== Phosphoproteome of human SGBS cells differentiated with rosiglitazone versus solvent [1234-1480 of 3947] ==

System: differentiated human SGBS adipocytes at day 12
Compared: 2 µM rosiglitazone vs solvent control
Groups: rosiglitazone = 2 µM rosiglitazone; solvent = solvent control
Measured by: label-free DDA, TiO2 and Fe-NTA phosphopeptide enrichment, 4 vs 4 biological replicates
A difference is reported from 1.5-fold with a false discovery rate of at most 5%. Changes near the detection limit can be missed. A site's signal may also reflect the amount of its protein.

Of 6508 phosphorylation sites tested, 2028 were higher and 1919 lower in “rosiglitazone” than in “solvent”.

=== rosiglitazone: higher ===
LPIN1 S176 (Phosphatidate phosphatase LPIN1) [Q14693]: 6.7x, 4/4 agree; ARHGEF5 S1011 (Rho guanine nucleotide exchange factor 5) [Q12774]: 6.7x, 4/4 agree; EPS15L1 S793 (Epidermal growth factor receptor substrate 15-like 1) [Q9UBC2]: 6.7x, 4/4 agree; FKBP15 S1162 (FK506-binding protein 15) [Q5T1M5]: 6.7x, 4/4 agree; MINDY1 S441 (Ubiquitin carboxyl-terminal hydrolase MINDY-1) [Q8N5J2]: 6.7x, 4/4 agree; TRIM25 S97 (E3 ubiquitin/ISG15 ligase TRIM25) [Q14258]: 6.7x, 4/4 agree; IWS1 S287 and/or S289 (Protein IWS1 homolog) [Q96ST2]: 6.6x, 4/4 agree; BRD2 S298 and/or S305 (Bromodomain-containing protein 2) [P25440]: 6.6x, 4/4 agree; YTHDC1 S419 (YTH domain-containing protein 1) [Q96MU7]: 6.6x, 4/4 agree; EHBP1 S171 and/or S174 (EH domain-binding protein 1) [Q8NDI1]: 6.6x, 4/4 agree; CCDC6 S419 (Coiled-coil domain-containing protein 6) [Q16204]: 6.6x, 4/4 agree; NCK1 S166 (SH2/SH3 adapter protein NCK1) [P16333]: 6.6x, 4/4 agree; CHRDL1 S185 (Chordin-like protein 1) [Q9BU40]: 6.6x, 4/4 agree; SRRM2 S1329 (Serine/arginine repetitive matrix protein 2) [Q9UQ35]: 6.6x, 4/4 agree.
SLIRP S102 (SRA stem-loop-interacting RNA-binding protein, mitochondrial) [Q9GZT3]: 6.6x, 4/4 agree; PKM S100 (Pyruvate kinase PKM) [P14618]: 6.5x, 4/4 agree; GPI T109 (Glucose-6-phosphate isomerase) [P06744]: 6.5x, 2/2 agree; AFDN S1182 (Afadin) [P55196]: 6.5x, 4/4 agree; NSFL1C S114 (NSFL1 cofactor p47) [Q9UNZ2]: 6.5x, 4/4 agree; CAV2 S36 (Caveolin-2) [P51636]: 6.4x, 4/4 agree; CTR9 T925 (RNA polymerase-associated protein CTR9 homolog) [Q6PD62]: 6.4x, 4/4 agree; GIT1 S596 (ARF GTPase-activating protein GIT1) [Q9Y2X7]: 6.4x, 4/4 agree; CERT1 S377 (Ceramide transfer protein) [Q9Y5P4]: 6.4x, 4/4 agree; TBC1D15 S70 (TBC1 domain family member 15) [Q8TC07]: 6.4x, 4/4 agree; GAPVD1 T762 (GTPase-activating protein and VPS9 domain-containing protein 1) [Q14C86]: 6.4x, 4/4 agree; SPECC1L S868 (Cytospin-A) [Q69YQ0]: 6.4x, 3/3 agree; ANK2 S846 (Ankyrin-2) [Q01484]: 6.3x, 4/4 agree; UGP2 S13 (UTP--glucose-1-phosphate uridylyltransferase) [Q16851]: 6.3x, 4/4 agree.
PLIN1 S130 (Perilipin-1) [O60240]: 6.3x, 4/4 agree; RNF11 S25 (RING finger protein 11) [Q9Y3C5]: 6.3x, 4/4 agree; ARHGAP20 S828 (Rho GTPase-activating protein 20) [Q9P2F6]: 6.3x, 4/4 agree; SRRM1 S740 (Serine/arginine repetitive matrix protein 1) [Q8IYB3]: 6.3x, 3/3 agree; BCLAF1 S660 (Bcl-2-associated transcription factor 1) [Q9NYF8]: 6.3x, 4/4 agree; PSMD1 T273 (26S proteasome non-ATPase regulatory subunit 1) [Q99460]: 6.3x, 4/4 agree; MARCKS S134 (Myristoylated alanine-rich C-kinase substrate) [P29966]: 6.2x, 2/2 agree; CAVIN2 S192 (Caveolae-associated protein 2) [O95810]: 6.2x, 4/4 agree; EHMT2 T221 (Histone-lysine N-methyltransferase EHMT2) [Q96KQ7]: 6.2x, 4/4 agree; GTPBP1 S44 and/or S47 (GTP-binding protein 1) [O00178]: 6.2x, 4/4 agree; CD248 S746 (Endosialin) [Q9HCU0]: 6.2x, 4/4 agree; YAP1 S127 (Transcriptional coactivator YAP1) [P46937]: 6.2x, 4/4 agree; TBC1D1 S627 (TBC1 domain family member 1) [Q86TI0]: 6.1x, 3/3 agree; NEDD4 S747 (E3 ubiquitin-protein ligase NEDD4) [P46934]: 6.1x, 4/4 agree.
MYO9B T1346 (Unconventional myosin-IXb) [Q13459]: 6.1x, 4/4 agree; DCAF6 T654 (DDB1- and CUL4-associated factor 6) [Q58WW2]: 6.1x, 4/4 agree; MTRES1 S116 (Mitochondrial transcription rescue factor 1) [Q9P0P8]: 6.1x, 4/4 agree; SERBP1 S25 (SERPINE1 mRNA-binding protein 1) [Q8NC51]: 6.1x, 4/4 agree; TRIO S2455 (Triple functional domain protein) [O75962]: 6x, 4/4 agree; TNK2 T857 (Activated CDC42 kinase 1) [Q07912]: 6x, 4/4 agree; AKT2 T451 (RAC-beta serine/threonine-protein kinase) [P31751]: 6x, 4/4 agree; DCAF6 S657 (DDB1- and CUL4-associated factor 6) [Q58WW2]: 6x, 4/4 agree; IRS1 S374 (Insulin receptor substrate 1) [P35568]: 6x, 4/4 agree; SVIL T657 (Supervillin) [O95425]: 6x, 4/4 agree; TBC1D9B S432 (TBC1 domain family member 9B) [Q66K14]: 6x, 4/4 agree; ATXN2 S857 (Ataxin-2) [Q99700]: 6x, 4/4 agree; RTN4 S15 (Reticulon-4) [Q9NQC3]: 5.9x, 4/4 agree; NRDC S94 (Nardilysin) [O43847]: 5.9x, 4/4 agree.
EIF5 S389 and/or S390 (Eukaryotic translation initiation factor 5) [P55010]: 5.9x, 4/4 agree; MPZL1 S204 (Myelin protein zero-like protein 1) [O95297]: 5.9x, 4/4 agree; ITPRID2 S352 (Protein ITPRID2) [P28290]: 5.9x, 4/4 agree; NMNAT1 T119 (Nicotinamide/nicotinic acid mononucleotide adenylyltransferase 1) [Q9HAN9]: 5.9x, 4/4 agree; INF2 S1147 (Inverted formin-2) [Q27J81]: 5.9x, 4/4 agree; DHX9 S77 (ATP-dependent RNA helicase A) [Q08211]: 5.9x, 4/4 agree; KRI1 S628 (Protein KRI1 homolog) [Q8N9T8]: 5.9x, 4/4 agree; HSP90AA1 S263 (Heat shock protein HSP 90-alpha) [P07900]: 5.9x, 4/4 agree; CABLES1 S291 (CDK5 and ABL1 enzyme substrate 1) [Q8TDN4]: 5.9x, 4/4 agree; EIF2B5 S544 (Translation initiation factor eIF2B subunit epsilon) [Q13144]: 5.9x, 4/4 agree; KLC4 S566 (Kinesin light chain 4) [Q9NSK0]: 5.8x, 4/4 agree; LPIN1 T175 (Phosphatidate phosphatase LPIN1) [Q14693]: 5.8x, 4/4 agree; OSBPL11 S189 (Oxysterol-binding protein-related protein 11) [Q9BXB4]: 5.8x, 4/4 agree; ATXN2 S861 and/or S865 (Ataxin-2) [Q99700]: 5.8x, 4/4 agree.
HTT S432 (Huntingtin) [P42858]: 5.8x, 4/4 agree; KANK2 S568 (KN motif and ankyrin repeat domain-containing protein 2) [Q63ZY3]: 5.8x, 4/4 agree; IK S460 (Protein Red) [Q13123]: 5.8x, 4/4 agree; PLA2G4A S434 and/or S435 (Cytosolic phospholipase A2) [P47712]: 5.7x, 4/4 agree; KIF26B S1006 (Kinesin-like protein KIF26B) [Q2KJY2]: 5.7x, 4/4 agree; SRRM1 T778 (Serine/arginine repetitive matrix protein 1) [Q8IYB3]: 5.7x, 4/4 agree; LRPAP1 S50 (Alpha-2-macroglobulin receptor-associated protein) [P30533]: 5.7x, 4/4 agree; TACC2 S2569 (Transforming acidic coiled-coil-containing protein 2) [O95359]: 5.7x, 4/4 agree; HSP90AA1 S231 (Heat shock protein HSP 90-alpha) [P07900]: 5.7x, 4/4 agree; THRAP3 S315 (Thyroid hormone receptor-associated protein 3) [Q9Y2W1]: 5.7x, 4/4 agree; SH3BP2 S435 and/or S444 (SH3 domain-binding protein 2) [P78314]: 5.6x, 2/2 agree; FLNC S2233 (Filamin-C) [Q14315]: 5.6x, 4/4 agree; MAP1A S1818 (Microtubule-associated protein 1A) [P78559]: 5.6x, 4/4 agree; EDC3 S161 (Enhancer of mRNA-decapping protein 3) [Q96F86]: 5.6x, 4/4 agree.
VIM S42 (Vimentin) [P08670]: 5.6x, 4/4 agree; UBE2O S515 ((E3-independent) E2 ubiquitin-conjugating enzyme) [Q9C0C9]: 5.6x, 4/4 agree; AATF S316 and/or S320 and/or S321 (Protein AATF) [Q9NY61]: 5.6x, 3/3 agree; BCAR3 S290 (Breast cancer anti-estrogen resistance protein 3) [O75815]: 5.6x, 4/4 agree; OTUD7B S100 (OTU domain-containing protein 7B) [Q6GQQ9]: 5.6x, 4/4 agree; HSP90AA1 S252 (Heat shock protein HSP 90-alpha) [P07900]: 5.6x, 4/4 agree; ANK2 S34 (Ankyrin-2) [Q01484]: 5.6x, 4/4 agree; ATXN2 S856 (Ataxin-2) [Q99700]: 5.5x, 4/4 agree; TMBIM1 S81 (Protein lifeguard 3) [Q969X1]: 5.5x, 4/4 agree; TPD52L2 S21 (Tumor protein D54) [O43399]: 5.5x, 4/4 agree; TBC1D10B S656 (TBC1 domain family member 10B) [Q4KMP7]: 5.4x, 4/4 agree; CREB1 T245 and/or S257 (Cyclic AMP-responsive element-binding protein 1) [P16220]: 5.4x, 4/4 agree; TNKS1BP1 S1473 (182 kDa tankyrase-1-binding protein) [Q9C0C2]: 5.4x, 4/4 agree; CIC S301 (Protein capicua homolog) [Q96RK0]: 5.4x, 4/4 agree.
ZNHIT3 S80 (Zinc finger HIT domain-containing protein 3) [Q15649]: 5.4x, 4/4 agree; SNX16 T109 (Sorting nexin-16) [P57768]: 5.4x, 4/4 agree; TXLNA S515 (Alpha-taxilin) [P40222]: 5.3x, 4/4 agree; SCD T199 (Stearoyl-CoA desaturase) [O00767]: 5.3x, 4/4 agree; AKT2 S458 (RAC-beta serine/threonine-protein kinase) [P31751]: 5.3x, 4/4 agree; HTT S643 (Huntingtin) [P42858]: 5.3x, 4/4 agree; ANKS1A S663 (Ankyrin repeat and SAM domain-containing protein 1A) [Q92625]: 5.3x, 4/4 agree; NAV1 T647 (Neuron navigator 1) [Q8NEY1]: 5.3x, 4/4 agree; PRKAB1 S108 (5'-AMP-activated protein kinase subunit beta-1) [Q9Y478]: 5.3x, 4/4 agree; RIPOR1 S351 (Rho family-interacting cell polarization regulator 1) [Q6ZS17]: 5.3x, 4/4 agree; ANK2 S31 (Ankyrin-2) [Q01484]: 5.3x, 4/4 agree; TJP2 S986 (Tight junction protein 2) [Q9UDY2]: 5.3x, 4/4 agree; RTN4 S152 (Reticulon-4) [Q9NQC3]: 5.3x, 4/4 agree; TBC1D15 S71 (TBC1 domain family member 15) [Q8TC07]: 5.3x, 4/4 agree.
FXR1 S420 and/or S423 (RNA-binding protein FXR1) [P51114]: 5.3x, 4/4 agree; STK32C S18 (Serine/threonine-protein kinase 32C) [Q86UX6]: 5.2x, 4/4 agree; PDHA1 S295 (Pyruvate dehydrogenase E1 component subunit alpha, somatic form, mitochondrial) [P08559]: 5.2x, 4/4 agree; MPRIP T378 (Myosin phosphatase Rho-interacting protein) [Q6WCQ1]: 5.2x, 3/3 agree; MICALL1 S619 and/or S621 (MICAL-like protein 1) [Q8N3F8]: 5.2x, 4/4 agree; ARHGAP12 S592 (Rho GTPase-activating protein 12) [Q8IWW6]: 5.2x, 4/4 agree; SND1 S426 and/or T429 (Staphylococcal nuclease domain-containing protein 1) [Q7KZF4]: 5.2x, 4/4 agree; CEP170 S958 (Centrosomal protein of 170 kDa) [Q5SW79]: 5.2x, 4/4 agree; ATG9A S14 and/or S18 (Autophagy-related protein 9A) [Q7Z3C6]: 5.2x, 4/4 agree; RALGAPA2 S820 (Ral GTPase-activating protein subunit alpha-2) [Q2PPJ7]: 5.2x, 4/4 agree; NAA10 S205 (N-alpha-acetyltransferase 10) [P41227]: 5.1x, 4/4 agree; LRCH3 S415 (DISP complex protein LRCH3) [Q96II8]: 5.1x, 4/4 agree.

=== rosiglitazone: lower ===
TNS1 S1375 (Tensin-1) [Q9HBL0]: 4.4x, 3/3 agree; MAP1B S1819 (Microtubule-associated protein 1B) [P46821]: 4.4x, 4/4 agree; XPC S122 and/or S129 (DNA repair protein complementing XP-C cells) [Q01831]: 4.4x, 3/3 agree; USP8 T577 (Ubiquitin carboxyl-terminal hydrolase 8) [P40818]: 4.4x, 3/3 agree; AJUBA S263 (LIM domain-containing protein ajuba) [Q96IF1]: 4.4x, 4/4 agree; MAP1B S1792 (Microtubule-associated protein 1B) [P46821]: 4.4x, 4/4 agree; SRRM2 T983 (Serine/arginine repetitive matrix protein 2) [Q9UQ35]: 4.4x, 4/4 agree; EML4 T897 (Echinoderm microtubule-associated protein-like 4) [Q9HC35]: 4.3x, 4/4 agree; PLEC S4391 and/or S4392 (Plectin) [Q15149]: 4.3x, 4/4 agree; SGCD T12 (Delta-sarcoglycan) [Q92629]: 4.3x, 4/4 agree; MAP1B S1785 (Microtubule-associated protein 1B) [P46821]: 4.3x, 4/4 agree.
SRRM2 T1043 (Serine/arginine repetitive matrix protein 2) [Q9UQ35]: 4.3x, 4/4 agree; TNS1 T900 (Tensin-1) [Q9HBL0]: 4.3x, 4/4 agree; BASP1 S195 and/or T196 (Brain acid soluble protein 1) [P80723]: 4.3x, 4/4 agree; TLN1 T2009 (Talin-1) [Q9Y490]: 4.3x, 2/2 agree; GEM S23 (GTP-binding protein GEM) [P55040]: 4.3x, 4/4 agree; ADAM17 S791 (Disintegrin and metalloproteinase domain-containing protein 17) [P78536]: 4.3x, 4/4 agree; PLCL1 S1076 (Inactive phospholipase C-like protein 1) [Q15111]: 4.3x, 4/4 agree; RIMS1 S324 (Regulating synaptic membrane exocytosis protein 1) [Q86UR5]: 4.3x, 2/2 agree; POLR2M S10 (DNA-directed RNA polymerase II subunit GRINL1A, isoforms 4/5) [Q6EEV4]: 4.3x, 4/4 agree; SIPA1L1 S1508 (Signal-induced proliferation-associated 1-like protein 1) [O43166]: 4.2x, 2/2 agree; HDAC7 T356 and/or S358 (Histone deacetylase 7) [Q8WUI4]: 4.2x, 4/4 agree.
MAP1B S1965 (Microtubule-associated protein 1B) [P46821]: 4.2x, 4/4 agree; MTUS1 T551 and/or S554 (Microtubule-associated tumor suppressor 1) [Q9ULD2]: 4.2x, 4/4 agree; NEXN S162 (Nexilin) [Q0ZGT2]: 4.2x, 4/4 agree; PARVA S10 (Alpha-parvin) [Q9NVD7]: 4.2x, 3/3 agree; TGFB1I1 S143 (Transforming growth factor beta-1-induced transcript 1 protein) [O43294]: 4.2x, 4/4 agree; TICAM2 S22 (TIR domain-containing adapter molecule 2) [Q86XR7]: 4.2x, 3/3 agree; SYNPO2 S781 (Synaptopodin-2) [Q9UMS6]: 4.2x, 4/4 agree; PHLDB1 S412 (Pleckstrin homology-like domain family B member 1) [Q86UU1]: 4.2x, 4/4 agree; GNG12 S41 (Guanine nucleotide-binding protein G(I)/G(S)/G(O) subunit gamma-12) [Q9UBI6]: 4.2x, 3/3 agree; ARHGEF10 S1287 (Rho guanine nucleotide exchange factor 10) [O15013]: 4.2x, 4/4 agree; TLN1 S1201 (Talin-1) [Q9Y490]: 4.2x, 4/4 agree.
TNS1 S499 and/or S503 (Tensin-1) [Q9HBL0]: 4.1x, 4/4 agree; TFEB S109 and/or S114 and/or S122 (Transcription factor EB) [P19484]: 4.1x, 3/3 agree; PLEKHO2 T224 (Pleckstrin homology domain-containing family O member 2) [Q8TD55]: 4.1x, 4/4 agree; MAP1B S1427 (Microtubule-associated protein 1B) [P46821]: 4.1x, 4/4 agree; RAPH1 S610 (Ras-associated and pleckstrin homology domains-containing protein 1) [Q70E73]: 4.1x, 4/4 agree; BICC1 S766 (Protein bicaudal C homolog 1) [Q9H694]: 4.1x, 4/4 agree; MAP1B S1793 (Microtubule-associated protein 1B) [P46821]: 4.1x, 4/4 agree; SSB S92 (Lupus La protein) [P05455]: 4.1x, 2/2 agree; PAWR S162 (PRKC apoptosis WT1 regulator protein) [Q96IZ0]: 4.1x, 3/3 agree; NOTCH2 S1841 and/or S1842 (Neurogenic locus notch homolog protein 2) [Q04721]: 4.1x, 4/4 agree; PARD3B S730 (Partitioning defective 3 homolog B) [Q8TEW8]: 4.1x, 4/4 agree.
FAM171B S809 (Protein FAM171B) [Q6P995]: 4.1x, 3/3 agree; ERBB2 S1151 (Receptor tyrosine-protein kinase erbB-2) [P04626]: 4.1x, 2/2 agree; FOXC2 S219 (Forkhead box protein C2) [Q99958]: 4.1x, 3/3 agree; DST S7510 (Dystonin) [Q03001]: 4.1x, 4/4 agree; SORBS2 S230 (Sorbin and SH3 domain-containing protein 2) [O94875]: 4.1x, 3/3 agree; MAP1B S1915 and/or S1917 (Microtubule-associated protein 1B) [P46821]: 4x, 4/4 agree; SCARF2 S651 (Scavenger receptor class F member 2) [Q96GP6]: 4x, 4/4 agree; MAP1B T1932 (Microtubule-associated protein 1B) [P46821]: 4x, 4/4 agree; ARFGAP3 S331 (ADP-ribosylation factor GTPase-activating protein 3) [Q9NP61]: 4x, 4/4 agree; OSBPL10 S510 (Oxysterol-binding protein-related protein 10) [Q9BXB5]: 4x, 4/4 agree; HSPB1 S65 (Heat shock protein beta-1) [P04792]: 4x, 2/2 agree.
CBARP S528 (Voltage-dependent calcium channel beta subunit-associated regulatory protein) [Q8N350]: 4x, 4/4 agree; RAB11FIP5 S188 (Rab11 family-interacting protein 5) [Q9BXF6]: 4x, 4/4 agree; SYNPO2 S638 (Synaptopodin-2) [Q9UMS6]: 4x, 4/4 agree; TGFB1I1 S137 (Transforming growth factor beta-1-induced transcript 1 protein) [O43294]: 4x, 4/4 agree; YES1 T533 (Tyrosine-protein kinase Yes) [P07947]: 4x, 4/4 agree; PARD3B S141 (Partitioning defective 3 homolog B) [Q8TEW8]: 4x, 4/4 agree; MAP1B T2034 (Microtubule-associated protein 1B) [P46821]: 4x, 4/4 agree; PRKCA S670 (Protein kinase C alpha type) [P17252]: 4x, 2/2 agree; SPTAN1 S1031 (Spectrin alpha chain, non-erythrocytic 1) [Q13813]: 4x, 4/4 agree; SYNPO2 S777 (Synaptopodin-2) [Q9UMS6]: 4x, 4/4 agree; LMOD1 S516 (Leiomodin-1) [P29536]: 4x, 4/4 agree.
MTCL1 S549 (Microtubule cross-linking factor 1) [Q9Y4B5]: 4x, 4/4 agree; NFATC4 S289 (Nuclear factor of activated T-cells, cytoplasmic 4) [Q14934]: 4x, 4/4 agree; TOR1AIP1 S157 (Torsin-1A-interacting protein 1) [Q5JTV8]: 4x, 4/4 agree; PPL S14 (Periplakin) [O60437]: 4x, 4/4 agree; MYO18A S2014 (Unconventional myosin-XVIIIa) [Q92614]: 4x, 4/4 agree; VIM S339 (Vimentin) [P08670]: 3.9x, 4/4 agree; PTPN14 S831 (Tyrosine-protein phosphatase non-receptor type 14) [Q15678]: 3.9x, 4/4 agree; PKD2 S166 (Polycystin-2) [Q13563]: 3.9x, 3/3 agree; MAP4 T354 (Microtubule-associated protein 4) [P27816]: 3.9x, 4/4 agree; AHNAK S5793 (Neuroblast differentiation-associated protein AHNAK) [Q09666]: 3.9x, 3/3 agree; PNN S96 (Pinin) [Q9H307]: 3.9x, 4/4 agree.
SIPA1 S74 (Signal-induced proliferation-associated protein 1) [Q96FS4]: 3.9x, 4/4 agree; MAP1B S2098 (Microtubule-associated protein 1B) [P46821]: 3.9x, 4/4 agree; BET1L S9 (BET1-like protein) [Q9NYM9]: 3.9x, 4/4 agree; BCAR3 S395 (Breast cancer anti-estrogen resistance protein 3) [O75815]: 3.9x, 4/4 agree; ARHGEF10 S1285 (Rho guanine nucleotide exchange factor 10) [O15013]: 3.9x, 4/4 agree; LARP6 S409 (La-related protein 6) [Q9BRS8]: 3.9x, 3/3 agree; TGFB1I1 S141 (Transforming growth factor beta-1-induced transcript 1 protein) [O43294]: 3.9x, 4/4 agree; RCN1 S80 (Reticulocalbin-1) [Q15293]: 3.9x, 4/4 agree; SLC25A46 T35 (Mitochondrial outer membrane protein SLC25A46) [Q96AG3]: 3.9x, 3/3 agree; ARHGEF10 S1284 (Rho guanine nucleotide exchange factor 10) [O15013]: 3.9x, 4/4 agree; PXN S230 (Paxillin) [P49023]: 3.8x, 3/3 agree.
MAP1B S1154 (Microtubule-associated protein 1B) [P46821]: 3.8x, 4/4 agree; AHNAK S93 (Neuroblast differentiation-associated protein AHNAK) [Q09666]: 3.8x, 4/4 agree; MAP1S S729 (Microtubule-associated protein 1S) [Q66K74]: 3.8x, 4/4 agree; SLC9A1 S785 (Sodium/hydrogen exchanger 1) [P19634]: 3.8x, 4/4 agree; MAP1B T1192 (Microtubule-associated protein 1B) [P46821]: 3.8x, 4/4 agree; MAP1B S2209 (Microtubule-associated protein 1B) [P46821]: 3.8x, 4/4 agree; EMD S49 (Emerin) [P50402]: 3.8x, 4/4 agree; AHNAK S5763 (Neuroblast differentiation-associated protein AHNAK) [Q09666]: 3.8x, 4/4 agree; ZCCHC8 S598 (Zinc finger CCHC domain-containing protein 8) [Q6NZY4]: 3.8x, 4/4 agree; PDLIM4 S165 (PDZ and LIM domain protein 4) [P50479]: 3.8x, 4/4 agree; MAP1B S1387 (Microtubule-associated protein 1B) [P46821]: 3.8x, 4/4 agree.
SH3D19 S275 (SH3 domain-containing protein 19) [Q5HYK7]: 3.8x, 4/4 agree; MAP1B S2211 (Microtubule-associated protein 1B) [P46821]: 3.8x, 4/4 agree; RIPK1 S416 (Receptor-interacting serine/threonine-protein kinase 1) [Q13546]: 3.8x, 4/4 agree; AHNAK T99 (Neuroblast differentiation-associated protein AHNAK) [Q09666]: 3.8x, 4/4 agree; AP1M1 S158 (AP-1 complex subunit mu-1) [Q9BXS5]: 3.8x, 4/4 agree; MYO18A S2020 (Unconventional myosin-XVIIIa) [Q92614]: 3.8x, 4/4 agree; JCAD S913 (Junctional cadherin 5-associated protein) [Q9P266]: 3.8x, 4/4 agree; MALT1 T130 and/or S135 (Mucosa-associated lymphoid tissue lymphoma translocation protein 1) [Q9UDY8]: 3.8x, 4/4 agree; ATP2B1 T1165 (Plasma membrane calcium-transporting ATPase 1) [P20020]: 3.8x, 4/4 agree; IFI16 S106 (Gamma-interferon-inducible protein 16) [Q16666]: 3.8x, 4/4 agree; TGOLN2 S70 (Trans-Golgi network integral membrane protein 2) [O43493]: 3.8x, 4/4 agree.
PACS1 S493 and/or S495 (Phosphofurin acidic cluster sorting protein 1) [Q6VY07]: 3.8x, 4/4 agree; FLNC T2446 (Filamin-C) [Q14315]: 3.7x, 4/4 agree; LIMCH1 S212 (LIM and calponin homology domains-containing protein 1) [Q9UPQ0]: 3.7x, 4/4 agree; PPP1R13L S102 and/or S110 and/or S113 (RelA-associated inhibitor) [Q8WUF5]: 3.7x, 4/4 agree; CDC42EP3 T96 (Cdc42 effector protein 3) [Q9UKI2]: 3.7x, 4/4 agree; TOR1AIP1 S154 (Torsin-1A-interacting protein 1) [Q5JTV8]: 3.7x, 4/4 agree; MAP1B S1378 (Microtubule-associated protein 1B) [P46821]: 3.7x, 4/4 agree; PPFIBP1 S794 (Liprin-beta-1) [Q86W92]: 3.7x, 4/4 agree; SRGAP1 S1029 (SLIT-ROBO Rho GTPase-activating protein 1) [Q7Z6B7]: 3.7x, 4/4 agree; GREM1 S76 (Gremlin-1) [O60565]: 3.7x, 4/4 agree; RETREG3 S26 (Reticulophagy regulator 3) [Q86VR2]: 3.7x, 4/4 agree.
IGFBP3 Y186 and/or T197 (Insulin-like growth factor-binding protein 3) [P17936]: 3.7x, 4/4 agree; NDRG3 T329 (Protein NDRG3) [Q9UGV2]: 3.7x, 3/3 agree.